SOSTDC1 (Sclerostin domain-containing protein 1) in Homo sapiens

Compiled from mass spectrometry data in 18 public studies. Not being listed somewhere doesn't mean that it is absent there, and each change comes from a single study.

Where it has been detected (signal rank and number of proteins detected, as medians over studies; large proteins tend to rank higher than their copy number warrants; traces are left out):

breast milk | #52 of 270 (2 studies, 52 to 53)
retinal pigment epithelium | #460 of 7100 (1 study)
lens capsule | #180 of 700 (2 studies, 150 to 210)
LP-1 cells | #1200 of 8100 (1 study)
craniopharyngioma | #1300 of 3600 (1 study)
anterior lens capsule | #2100 of 5500 (1 study)
iPSC-derived retinal pigment epithelium | #3400 of 7600 (1 study)
OPM-2 cells | #3800 of 8100 (1 study)
KURAMOCHI cells | #3400 of 5100 (1 study)
sperm | #4300 of 6800 (2 studies, 3400 to 5200)

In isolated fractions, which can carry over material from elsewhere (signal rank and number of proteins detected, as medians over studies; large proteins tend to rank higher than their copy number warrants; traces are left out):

milk, extracellular vesicles | #35 of 140 (1 study)
colorectal cancer organoids, culture medium | #780 of 3700 (1 study)

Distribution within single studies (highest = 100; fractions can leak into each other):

HCC1599 cells 100, HCC2157 cells 23, MDA-MB-453 cells 18, HCC1937 cells 16, down to SUM185PE cells 15
CCRF-CEM cells 100, NALL-1 cells 15, Kasumi-2 cells 10, MN-60 cells 9, down to PF-382 cells 6

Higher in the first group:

human K562 leukemia cells | CDS2 knockout vs control sgRNA | quantified only in K562 sgCDS2 (n=4)

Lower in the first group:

human K562 chronic myeloid leukemia cells and their imatinib-resistant derivative ImR | imatinib-resistant ImR vs parental K562, both drug-free | 4.9× (n=4)
human induced pluripotent stem cell-derived retinal pigment epithelium monolayers | 12 h after enzymatic dissociation vs undissociated monolayer | 3.4× (n=3)
human induced pluripotent stem cell-derived retinal pigment epithelium monolayers | 48 h after enzymatic dissociation vs undissociated monolayer | 3× (n=3)